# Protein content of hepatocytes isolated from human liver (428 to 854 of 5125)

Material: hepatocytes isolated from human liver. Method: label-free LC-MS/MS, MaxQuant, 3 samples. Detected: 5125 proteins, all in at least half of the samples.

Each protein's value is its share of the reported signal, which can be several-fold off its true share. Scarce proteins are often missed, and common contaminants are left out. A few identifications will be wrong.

gene,protein name,amount (%)
H1-0,Histone H1.0,0.04
RPL14,Large ribosomal subunit protein eL14,0.04
SRPRA,Signal recognition particle receptor subunit alpha,0.04
ACO1,Cytoplasmic aconitate hydratase,0.04
PFN1,Profilin-1,0.04
PDIA5,Protein disulfide-isomerase A5,0.04
GCDH,"Glutaryl-CoA dehydrogenase, mitochondrial",0.04
MGST2,Microsomal glutathione S-transferase 2,0.04
HNRNPA3,Heterogeneous nuclear ribonucleoprotein A3,0.04
ACSS3,"Acyl-CoA synthetase short-chain family member 3, mitochondrial",0.039
ANXA4,Annexin A4,0.039
OGDH,2-oxoglutarate dehydrogenase complex component E1,0.039
ATP5ME,"ATP synthase F(0) complex subunit e, mitochondrial",0.039
NDUFS2,"NADH dehydrogenase [ubiquinone] iron-sulfur protein 2, mitochondrial",0.039
ARSL,Arylsulfatase L,0.039
MCCC1,"Methylcrotonoyl-CoA carboxylase subunit alpha, mitochondrial",0.039
CTNND1,Catenin delta-1,0.039
PGRMC2,Membrane-associated progesterone receptor component 2,0.039
CNDP2,Cytosolic non-specific dipeptidase,0.039
COX6C,Cytochrome c oxidase subunit 6C,0.039
ANXA2/ANXA2P2,Annexin A2,0.038
BCAP31,B-cell receptor-associated protein 31,0.038
CYP2B6,Cytochrome P450 2B6,0.038
PKLR,Pyruvate kinase PKLR,0.038
RPL19,Large ribosomal subunit protein eL19,0.038
AKR1C4,Aldo-keto reductase family 1 member C4,0.038
ISOC2,Isochorismatase domain-containing protein 2,0.038
IARS2,"Isoleucine--tRNA ligase, mitochondrial",0.037
SLC2A2,"Solute carrier family 2, facilitated glucose transporter member 2",0.037
MT-CYB,Cytochrome b,0.037
COPA,Coatomer subunit alpha,0.037
RETSAT,"All-trans-retinol 13,14-reductase",0.037
RPS14,Small ribosomal subunit protein uS11,0.037
RDH11,Retinol dehydrogenase 11,0.037
RPL13A,Large ribosomal subunit protein uL13,0.037
RPL27A,Large ribosomal subunit protein uL15,0.036
EEF1D,Elongation factor 1-delta,0.036
LPCAT3,Lysophospholipid acyltransferase 5,0.036
TMEM205,Transmembrane protein 205,0.036
HDHD3,Haloacid dehalogenase-like hydrolase domain-containing protein 3,0.036
RPL12,Large ribosomal subunit protein uL11,0.036
VDAC3,Non-selective voltage-gated ion channel VDAC3,0.036
SDHD,"Succinate dehydrogenase [ubiquinone] cytochrome b small subunit, mitochondrial",0.035
CTSB,Cathepsin B,0.035
RPL11,Large ribosomal subunit protein uL5,0.035
NCL,Nucleolin,0.035
RPL23A,Large ribosomal subunit protein uL23,0.035
CTNNB1,Catenin beta-1,0.035
ASGR1,Asialoglycoprotein receptor 1,0.035
TUBB,Tubulin beta chain,0.034
CKAP4,Cytoskeleton-associated protein 4,0.034
HNRNPA1/HNRNPA1L2,Heterogeneous nuclear ribonucleoprotein A1,0.034
EIF4A1,Eukaryotic initiation factor 4A-I,0.034
PSME1,Proteasome activator complex subunit 1,0.034
RPS11,Small ribosomal subunit protein uS17,0.034
A2M,Alpha-2-macroglobulin,0.034
SDHC,"Succinate dehydrogenase cytochrome b560 subunit, mitochondrial",0.033
MT-CO1,Cytochrome c oxidase subunit 1,0.033
DHTKD1,2-oxoadipate dehydrogenase complex component E1,0.033
BCKDHA,"2-oxoisovalerate dehydrogenase subunit alpha, mitochondrial",0.033
TICAM2/TMED7,TIR domain-containing adapter molecule 2,0.033
ARL6IP1,ADP-ribosylation factor-like protein 6-interacting protein 1,0.033
BHMT2,S-methylmethionine--homocysteine S-methyltransferase BHMT2,0.033
ASPDH,Aspartate dehydrogenase domain-containing protein,0.033
COX7A2,"Cytochrome c oxidase subunit 7A2, mitochondrial",0.032
UGT1A9/UGT1A8/UGT1A10,UDP-glucuronosyltransferase 1A9,0.032
RAB1A,Ras-related protein Rab-1A,0.032
LMNB1,Lamin-B1,0.032
HNRNPC,Heterogeneous nuclear ribonucleoproteins C1/C2,0.032
RPS19,Small ribosomal subunit protein eS19,0.032
ERGIC1,Endoplasmic reticulum-Golgi intermediate compartment protein 1,0.032
SLC25A15,Mitochondrial ornithine transporter 1,0.032
SPTBN2,"Spectrin beta chain, non-erythrocytic 2",0.032
MPC1,Mitochondrial pyruvate carrier 1,0.032
DHRS4,Dehydrogenase/reductase SDR family member 4,0.032
ACSM5,"Acyl-coenzyme A synthetase ACSM5, mitochondrial",0.032
ERG28,Ergosterol biosynthetic protein 28 homolog,0.032
TMEM33,Transmembrane protein 33,0.032
MLYCD,"Malonyl-CoA decarboxylase, mitochondrial",0.031
EIF3A,Eukaryotic translation initiation factor 3 subunit A,0.031
KMO,Kynurenine 3-monooxygenase,0.031
NDUFS3,"NADH dehydrogenase [ubiquinone] iron-sulfur protein 3, mitochondrial",0.031
VARS1,Valine--tRNA ligase,0.031
NSDHL,"Sterol-4-alpha-carboxylate 3-dehydrogenase, decarboxylating",0.031
BCKDHB,"2-oxoisovalerate dehydrogenase subunit beta, mitochondrial",0.031
PAH,Phenylalanine-4-hydroxylase,0.031
PGAM1,Phosphoglycerate mutase 1,0.031
RPL27,Large ribosomal subunit protein eL27,0.031
RAB14,Ras-related protein Rab-14,0.031
RAB2A,Ras-related protein Rab-2A,0.031
FKBP2,Peptidyl-prolyl cis-trans isomerase FKBP2,0.031
FAM162A,Protein FAM162A,0.03
RAB5C,Ras-related protein Rab-5C,0.03
RPL30,Large ribosomal subunit protein eL30,0.03
FTL,Ferritin light chain,0.03
CYB5R1,NADH-cytochrome b5 reductase 1,0.03
FECH,"Ferrochelatase, mitochondrial",0.03
HSP90AB1,Heat shock protein HSP 90-beta,0.03
ITPR2,"Inositol 1,4,5-trisphosphate-gated calcium channel ITPR2",0.03
SLCO1B1,Solute carrier organic anion transporter family member 1B1,0.03
TMED2,Transmembrane emp24 domain-containing protein 2,0.03
LACTB,"Serine beta-lactamase-like protein LACTB, mitochondrial",0.03
UPB1,Beta-ureidopropionase,0.029
AADAT,"Kynurenine/alpha-aminoadipate aminotransferase, mitochondrial",0.029
PNPO,Pyridoxine-5'-phosphate oxidase,0.029
DDB1,DNA damage-binding protein 1,0.029
GAA,Lysosomal alpha-glucosidase,0.029
MTDH,Protein LYRIC,0.029
SORBS2,Sorbin and SH3 domain-containing protein 2,0.029
RPL18A,Large ribosomal subunit protein eL20,0.029
SACM1L,Phosphatidylinositol-3-phosphatase SAC1,0.029
KHK,Ketohexokinase,0.029
NAPRT,Nicotinate phosphoribosyltransferase,0.029
CISD1,CDGSH iron-sulfur domain-containing protein 1,0.029
CS,"Citrate synthase, mitochondrial",0.029
MGST3,"Glutathione S-transferase 3, mitochondrial",0.029
VAPB,Vesicle-associated membrane protein-associated protein B/C,0.029
GUSB,Beta-glucuronidase,0.029
RPL5,Large ribosomal subunit protein uL18,0.028
MYL6,Myosin light polypeptide 6,0.028
SLC25A4,ADP/ATP translocase 1,0.028
COX8A,"Cytochrome c oxidase subunit 8A, mitochondrial",0.028
CYCS,Cytochrome c,0.028
TXNRD2,"Thioredoxin reductase 2, mitochondrial",0.028
RAB6A,Ras-related protein Rab-6A,0.028
GNAI2,Guanine nucleotide-binding protein G(i) subunit alpha-2,0.028
YBX1,Y-box-binding protein 1,0.028
GALK1,Galactokinase,0.028
UQCRQ,Cytochrome b-c1 complex subunit 8,0.027
CERS2,Ceramide synthase 2,0.027
HACD3,Very-long-chain (3R)-3-hydroxyacyl-CoA dehydratase 3,0.027
DHCR7,7-dehydrocholesterol reductase,0.027
COPB1,Coatomer subunit beta,0.027
RPS12,Small ribosomal subunit protein eS12,0.027
SEC63,Translocation protein SEC63 homolog,0.027
ABCC6,ATP-binding cassette sub-family C member 6,0.026
GDI2,Rab GDP dissociation inhibitor beta,0.026
SSR1,Translocon-associated protein subunit alpha,0.026
SEC31A,Protein transport protein Sec31A,0.026
HAAO,"3-hydroxyanthranilate 3,4-dioxygenase",0.026
AGT,Angiotensinogen,0.026
TKT,Transketolase,0.026
HAGH,"Hydroxyacylglutathione hydrolase, mitochondrial",0.026
NDRG2,Protein NDRG2,0.026
DECR2,"Peroxisomal 2,4-dienoyl-CoA reductase [(3E)-enoyl-CoA-producing]",0.026
TOMM70,Mitochondrial import receptor subunit TOM70,0.026
KATNA1,Katanin p60 ATPase-containing subunit A1,0.026
VWA8,von Willebrand factor A domain-containing protein 8,0.026
NIT2,Omega-amidase NIT2,0.026
PARK7,Parkinson disease protein 7,0.026
ATP1B1,Sodium/potassium-transporting ATPase subunit beta-1,0.026
CMBL,Carboxymethylenebutenolidase homolog,0.026
GGCX,Vitamin K-dependent gamma-carboxylase,0.026
COPB2,Coatomer subunit beta',0.025
NDUFB10,NADH dehydrogenase [ubiquinone] 1 beta subcomplex subunit 10,0.025
TMED5,Transmembrane emp24 domain-containing protein 5,0.025
LDHD,"Probable D-lactate dehydrogenase, mitochondrial",0.025
UQCRB,Cytochrome b-c1 complex subunit 7,0.025
SLC25A22,Mitochondrial glutamate carrier 1,0.025
ATL3,Atlastin-3,0.025
FTH1,Ferritin heavy chain,0.025
CISD2,CDGSH iron-sulfur domain-containing protein 2,0.025
RAB7A,Ras-related protein Rab-7a,0.025
COPG1,Coatomer subunit gamma-1,0.025
TRAM1,Translocating chain-associated membrane protein 1,0.025
DAO,D-amino-acid oxidase,0.025
SIGMAR1,Sigma non-opioid intracellular receptor 1,0.025
ETHE1,"Persulfide dioxygenase ETHE1, mitochondrial",0.025
RPL17,Large ribosomal subunit protein uL22,0.025
RPL9,Large ribosomal subunit protein uL6,0.025
PBLD,Phenazine biosynthesis-like domain-containing protein,0.025
XRCC5,X-ray repair cross-complementing protein 5,0.024
ATAD3A,ATPase family AAA domain-containing protein 3A,0.024
NME2,Nucleoside diphosphate kinase B,0.024
RPS13,Small ribosomal subunit protein uS15,0.024
ATP5F1D,"ATP synthase F(1) complex subunit delta, mitochondrial",0.024
CYB5B,Cytochrome b5 type B,0.024
CRP,C-reactive protein,0.024
CTH,Cystathionine gamma-lyase,0.024
RPS23,Small ribosomal subunit protein uS12,0.024
ILVBL,2-hydroxyacyl-CoA lyase 2,0.024
SERPINC1,Antithrombin-III,0.024
DNAJB11,DnaJ homolog subfamily B member 11,0.024
LRRC59,Leucine-rich repeat-containing protein 59,0.024
ANO10,Anoctamin-10,0.024
CBS,Cystathionine beta-synthase,0.024
PPL,Periplakin,0.024
CHDH,"Choline dehydrogenase, mitochondrial",0.024
EIF4G1,Eukaryotic translation initiation factor 4 gamma 1,0.024
HNRNPH1,Heterogeneous nuclear ribonucleoprotein H,0.024
RER1,Protein RER1,0.024
ALDH8A1,2-aminomuconic semialdehyde dehydrogenase,0.024
ERO1A,ERO1-like protein alpha,0.024
PRDX2,Peroxiredoxin-2,0.024
C11orf54,Ester hydrolase C11orf54,0.023
MYL12B,Myosin regulatory light chain 12B,0.023
APCS,Serum amyloid P-component,0.023
STT3B,Dolichyl-diphosphooligosaccharide--protein glycosyltransferase subunit STT3B,0.023
CYC1,"Cytochrome c1, heme protein, mitochondrial",0.023
RPL29,Large ribosomal subunit protein eL29,0.023
RPS26/RPS26P11,Small ribosomal subunit protein eS26,0.023
RBP4,Retinol-binding protein 4,0.023
VTN,Vitronectin,0.023
KRTCAP2,Dolichyl-diphosphooligosaccharide--protein glycosyltransferase subunit KCP2,0.022
ABHD14B,Putative protein-lysine deacylase ABHD14B,0.022
STOML2,"Stomatin-like protein 2, mitochondrial",0.022
PSME2,Proteasome activator complex subunit 2,0.022
RPL22,Large ribosomal subunit protein eL22,0.022
APOD,Apolipoprotein D,0.022
MMAB,Corrinoid adenosyltransferase MMAB,0.022
RPL32,Large ribosomal subunit protein eL32,0.022
MIA3,Transport and Golgi organization protein 1 homolog,0.022
PCM1,Pericentriolar material 1 protein,0.022
XRCC6,X-ray repair cross-complementing protein 6,0.022
TMEM97,Sigma intracellular receptor 2,0.022
UBA1,Ubiquitin-like modifier-activating enzyme 1,0.022
BPHL,Serine hydrolase BPHL,0.022
RPS17,Small ribosomal subunit protein eS17,0.022
CP,Ceruloplasmin,0.022
GLYCTK,Glycerate kinase,0.022
RAP1B/RAP1BL,Ras-related protein Rap-1b,0.022
C4BPA,C4b-binding protein alpha chain,0.021
PCBP1,Poly(rC)-binding protein 1,0.021
HNRNPL,Heterogeneous nuclear ribonucleoprotein L,0.021
QPRT,Nicotinate-nucleotide pyrophosphorylase [carboxylating],0.021
PDHA1,"Pyruvate dehydrogenase E1 component subunit alpha, somatic form, mitochondrial",0.021
RPL28,Large ribosomal subunit protein eL28,0.021
CPNE3,Copine-3,0.021
ACSM3,"Acyl-coenzyme A synthetase ACSM3, mitochondrial",0.021
RPS10,Small ribosomal subunit protein eS10,0.021
RCN1,Reticulocalbin-1,0.021
DPYS,Dihydropyrimidinase,0.021
NDUFA6,NADH dehydrogenase [ubiquinone] 1 alpha subcomplex subunit 6,0.021
SEC23A,Protein transport protein Sec23A,0.021
SAA2,Serum amyloid A-2 protein,0.021
MYO18A,Unconventional myosin-XVIIIa,0.021
PRKAR2A,cAMP-dependent protein kinase type II-alpha regulatory subunit,0.021
ARF1,ADP-ribosylation factor 1,0.021
ILF2,Interleukin enhancer-binding factor 2,0.021
ANXA7,Annexin A7,0.021
AFG3L2,Mitochondrial inner membrane m-AAA protease component AFG3L2,0.02
ALAD,Delta-aminolevulinic acid dehydratase,0.02
RPLP1,Large ribosomal subunit protein P1,0.02
AKR1D1,Aldo-keto reductase family 1 member D1,0.02
CBR4,3-oxoacyl-[acyl-carrier-protein] reductase,0.02
RPS25,Small ribosomal subunit protein eS25,0.02
TXN,Thioredoxin,0.02
RPL24,Large ribosomal subunit protein eL24,0.02
MSN,Moesin,0.02
TALDO1,Transaldolase,0.02
SYNCRIP,Heterogeneous nuclear ribonucleoprotein Q,0.02
NDUFB4,NADH dehydrogenase [ubiquinone] 1 beta subcomplex subunit 4,0.02
TLN1,Talin-1,0.02
CCDC47,PAT complex subunit CCDC47,0.02
PKP2,Plakophilin-2,0.02
CALD1,Caldesmon,0.02
CCT3,T-complex protein 1 subunit gamma,0.02
ADHFE1,"Hydroxyacid-oxoacid transhydrogenase, mitochondrial",0.02
CGN,Cingulin,0.02
CHCHD3,MICOS complex subunit MIC19,0.02
PFKL,"ATP-dependent 6-phosphofructokinase, liver type",0.02
NAPA,Alpha-soluble NSF attachment protein,0.02
CRYL1,Lambda-crystallin homolog,0.02
PSAT1,Phosphoserine aminotransferase,0.019
UROC1,Urocanate hydratase,0.019
PTBP1,Polypyrimidine tract-binding protein 1,0.019
ARPC2,Actin-related protein 2/3 complex subunit 2,0.019
ASGR2,Asialoglycoprotein receptor 2,0.019
DLAT,"Dihydrolipoyllysine-residue acetyltransferase component of pyruvate dehydrogenase complex, mitochondrial",0.019
RPL31,Large ribosomal subunit protein eL31,0.019
MYDGF,Myeloid-derived growth factor,0.019
SAR1B,Small COPII coat GTPase SAR1B,0.019
PPIF,"Peptidyl-prolyl cis-trans isomerase F, mitochondrial",0.019
NIPSNAP3A,Protein NipSnap homolog 3A,0.019
CFL1,Cofilin-1,0.019
NOMO1,BOS complex subunit NOMO1,0.019
SYNJ2BP,Synaptojanin-2-binding protein,0.019
REEP5,Receptor expression-enhancing protein 5,0.019
ASPH,Aspartyl/asparaginyl beta-hydroxylase,0.018
PALM3,Paralemmin-3,0.018
ISOC1,Isochorismatase domain-containing protein 1,0.018
FAM120A,Constitutive coactivator of PPAR-gamma-like protein 1,0.018
COX5B,"Cytochrome c oxidase subunit 5B, mitochondrial",0.018
ILF3,Interleukin enhancer-binding factor 3,0.018
PSMA1,Proteasome subunit alpha type-1,0.018
RPS28,Small ribosomal subunit protein eS28,0.018
UGT1A3,UDP-glucuronosyltransferase 1A3,0.018
ENO3,Beta-enolase,0.018
VAPA,Vesicle-associated membrane protein-associated protein A,0.018
COA3,"Cytochrome c oxidase assembly factor 3 homolog, mitochondrial",0.018
DHRS7,Dehydrogenase/reductase SDR family member 7,0.018
DDRGK1,DDRGK domain-containing protein 1,0.018
SERBP1,SERPINE1 mRNA-binding protein 1,0.018
RPS15A,Small ribosomal subunit protein uS8,0.018
TPM3,Tropomyosin alpha-3 chain,0.018
NDUFA10,"NADH dehydrogenase [ubiquinone] 1 alpha subcomplex subunit 10, mitochondrial",0.018
FAHD2A/FAHD2B,"Oxaloacetate tautomerase FAHD2A, mitochondrial",0.018
DNAJC3,DnaJ homolog subfamily C member 3,0.018
UFL1,E3 UFM1-protein ligase 1,0.018
GNMT,Glycine N-methyltransferase,0.018
NONO,Non-POU domain-containing octamer-binding protein,0.018
USO1,General vesicular transport factor p115,0.018
TCP1,T-complex protein 1 subunit alpha,0.018
ACBD5,Acyl-CoA-binding domain-containing protein 5,0.018
SPR,Sepiapterin reductase,0.018
CYP4F2,Cytochrome P450 4F2,0.018
GGH,Gamma-glutamyl hydrolase,0.017
ACAT2,"Acetyl-CoA acetyltransferase, cytosolic",0.017
NCLN,BOS complex subunit NCLN,0.017
RPL21,Large ribosomal subunit protein eL21,0.017
KTN1,Kinectin,0.017
TUBA1B,Tubulin alpha-1B chain,0.017
FIS1,Mitochondrial fission 1 protein,0.017
MAGT1,Dolichyl-diphosphooligosaccharide--protein glycosyltransferase subunit MAGT1,0.017
RPL35A,Large ribosomal subunit protein eL33,0.017
MYLK,"Myosin light chain kinase, smooth muscle",0.017
SEC11A,Signal peptidase complex catalytic subunit SEC11A,0.017
ABCB11,Bile salt export pump,0.017
ASAH1,Acid ceramidase,0.017
SPCS2,Signal peptidase complex subunit 2,0.017
PRXL2A,Peroxiredoxin-like 2A,0.017
SERPING1,Plasma protease C1 inhibitor,0.017
ANXA5,Annexin A5,0.017
NUCB1,Nucleobindin-1,0.017
SCARB2,Lysosome membrane protein 2,0.017
MATR3,Matrin-3,0.017
PON2,Serum paraoxonase/arylesterase 2,0.017
SNRNP200,U5 small nuclear ribonucleoprotein 200 kDa helicase,0.017
BLVRB,Flavin reductase (NADPH),0.017
PSMA6,Proteasome subunit alpha type-6,0.017
CLYBL,"Citramalyl-CoA lyase, mitochondrial",0.016
TMEM126A,Transmembrane protein 126A,0.016
CLPTM1,Putative lipid scramblase CLPTM1,0.016
ESD,S-formylglutathione hydrolase,0.016
PRPF8,Pre-mRNA-processing-splicing factor 8,0.016
CTSZ,Cathepsin Z,0.016
CCT2,T-complex protein 1 subunit beta,0.016
RPL23,Large ribosomal subunit protein uL14,0.016
HAO2,2-Hydroxyacid oxidase 2,0.016
PRODH2,Hydroxyproline dehydrogenase,0.016
CYP20A1,Cytochrome P450 20A1,0.016
STEAP3,Metalloreductase STEAP3,0.016
THEM6,Protein THEM6,0.016
RPS5,Small ribosomal subunit protein uS7,0.016
PSMA2,Proteasome subunit alpha type-2,0.016
MACROH2A1,Core histone macro-H2A.1,0.016
APOL2,Apolipoprotein L2,0.016
FN1,Fibronectin,0.016
PDLIM5,PDZ and LIM domain protein 5,0.016
FLOT2,Flotillin-2,0.016
GFM1,"Elongation factor G, mitochondrial",0.016
ST6GAL1,"Beta-galactoside alpha-2,6-sialyltransferase 1",0.016
ACACB,Acetyl-CoA carboxylase 2,0.016
NAT8,N-acetyltransferase 8,0.016
NSF,Vesicle-fusing ATPase,0.016
ACTR3,Actin-related protein 3,0.015
RPS15,Small ribosomal subunit protein uS19,0.015
GSTZ1,Maleylacetoacetate isomerase,0.015
YWHAZ,14-3-3 protein zeta/delta,0.015
TM9SF2,Transmembrane 9 superfamily member 2,0.015
ERLIN1,Erlin-1,0.015
HNRNPF,Heterogeneous nuclear ribonucleoprotein F,0.015
RAD23B,UV excision repair protein RAD23 homolog B,0.015
KDELR2,ER lumen protein-retaining receptor 2,0.015
MIF,Macrophage migration inhibitory factor,0.015
GBE1,"1,4-alpha-glucan-branching enzyme",0.015
A1CF,APOBEC1 complementation factor,0.015
LETM1,Mitochondrial proton/calcium exchanger protein,0.015
PSMA3,Proteasome subunit alpha type-3,0.015
RPL34,Large ribosomal subunit protein eL34,0.015
PGD,"6-phosphogluconate dehydrogenase, decarboxylating",0.015
SFXN5,Sideroflexin-5,0.015
PSMA7,Proteasome subunit alpha type-7,0.015
GPAM,"Glycerol-3-phosphate acyltransferase 1, mitochondrial",0.015
AMACR,Alpha-methylacyl-CoA racemase,0.015
SUCLA2,"Succinate--CoA ligase [ADP-forming] subunit beta, mitochondrial",0.015
CORO7,Coronin-7,0.015
RPL36,Large ribosomal subunit protein eL36,0.015
NDUFA12,NADH dehydrogenase [ubiquinone] 1 alpha subcomplex subunit 12,0.015
RAB11B,Ras-related protein Rab-11B,0.015
KPNB1,Importin subunit beta-1,0.015
COMT,Catechol O-methyltransferase,0.015
MBL2,Mannose-binding protein C,0.015
OPLAH,5-oxoprolinase,0.015
C8orf82,UPF0598 protein C8orf82,0.014
GNB1,Guanine nucleotide-binding protein G(I)/G(S)/G(T) subunit beta-1,0.014
FGL1,Fibrinogen-like protein 1,0.014
COX7C,"Cytochrome c oxidase subunit 7C, mitochondrial",0.014
ABHD10,"Palmitoyl-protein thioesterase ABHD10, mitochondrial",0.014
ABCA6,ATP-binding cassette sub-family A member 6,0.014
HINT1,Adenosine 5'-monophosphoramidase HINT1,0.014
HTATIP2,Protein HTATIP2,0.014
PSMD1,26S proteasome non-ATPase regulatory subunit 1,0.014
PHYH,"Phytanoyl-CoA dioxygenase, peroxisomal",0.014
PAPSS2,Bifunctional 3'-phosphoadenosine 5'-phosphosulfate synthase 2,0.014
GCN1,Stalled ribosome sensor GCN1,0.014
ALDH18A1,Delta-1-pyrroline-5-carboxylate synthase,0.014
MIA2,Melanoma inhibitory activity protein 2,0.014
EEF1B2,Elongation factor 1-beta,0.014
PDCD6IP,Programmed cell death 6-interacting protein,0.014
PSMD3,26S proteasome non-ATPase regulatory subunit 3,0.014
PSMD2,26S proteasome non-ATPase regulatory subunit 2,0.014
DARS1,"Aspartate--tRNA ligase, cytoplasmic",0.014
RPL35,Large ribosomal subunit protein uL29,0.014
HPX,Hemopexin,0.014
SEC14L2,SEC14-like protein 2,0.014
DEFA3/DEFA1,Neutrophil defensin 3,0.014
SLC22A1,Solute carrier family 22 member 1,0.014
HNRNPD,Heterogeneous nuclear ribonucleoprotein D0,0.014
OCIAD2,OCIA domain-containing protein 2,0.014
HP1BP3,Heterochromatin protein 1-binding protein 3,0.014
SUOX,"Sulfite oxidase, mitochondrial",0.014
NUCB2,Nucleobindin-2,0.014
CCT4,T-complex protein 1 subunit delta,0.014
SAMM50,Sorting and assembly machinery component 50 homolog,0.014
HACL1,2-hydroxyacyl-CoA lyase 1,0.014
EFTUD2,116 kDa U5 small nuclear ribonucleoprotein component,0.014
UQCR10,Cytochrome b-c1 complex subunit 9,0.014
ITIH4,Inter-alpha-trypsin inhibitor heavy chain H4,0.014
EIF2S3/EIF2S3B,Eukaryotic translation initiation factor 2 subunit 3,0.014
ACAD9,"Complex I assembly factor ACAD9, mitochondrial",0.014
RARS1,"Arginine--tRNA ligase, cytoplasmic",0.014
GRPEL1,"GrpE protein homolog 1, mitochondrial",0.014
OPA1,"Dynamin-like GTPase OPA1, mitochondrial",0.014
FAU,Ubiquitin-like FUBI-ribosomal protein eS30 fusion protein,0.014
SF3B1,Splicing factor 3B subunit 1,0.014
ARF4,ADP-ribosylation factor 4,0.013